== Phosphorylation sites in prefrontal cortex of Sh3rf3 knockout versus wild-type mice ==

SH3RF3 is an SH3-domain RING-finger E3 ubiquitin ligase that acts as a signalling scaffold and is implicated in synaptic regulation and autism spectrum disorder. Phosphopeptides were enriched from prefrontal cortex of Sh3rf3 knockout and wild-type mice and quantified by mass spectrometry.

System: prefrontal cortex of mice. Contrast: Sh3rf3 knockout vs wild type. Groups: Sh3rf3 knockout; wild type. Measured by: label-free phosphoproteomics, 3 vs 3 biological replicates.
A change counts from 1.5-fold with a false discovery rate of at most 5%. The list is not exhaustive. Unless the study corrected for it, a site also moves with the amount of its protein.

Of 8434 phosphorylation sites compared, 3 were higher and 1 lower in “Sh3rf3 knockout” than in “wild type”.

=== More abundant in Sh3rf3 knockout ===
Dpysl2 S542 [O08553]: 31-fold, 3/3 agree, q=0.0007; Pgbd5 S519 [D3YZI9]: 29-fold, 3/3 agree, q=0.0007; Cask S577 [O70589]: 9.6-fold, 3/3 agree, q=0.008.

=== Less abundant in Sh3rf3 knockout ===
Ralgapa1 S999 [Q6GYP7]: 14-fold, 3/3 agree, q=0.0007.

Few sites pass the threshold, and several sit on neuronal signalling and cytoskeletal proteins: the microtubule regulator DPYSL2 (CRMP2), the synaptic scaffold CASK and the Ral GTPase-activating protein RALGAPA1. Very large fold changes in label-free phosphopeptide data often mean a site was detected mainly in one group, and these site levels are not corrected for changes in the parent protein.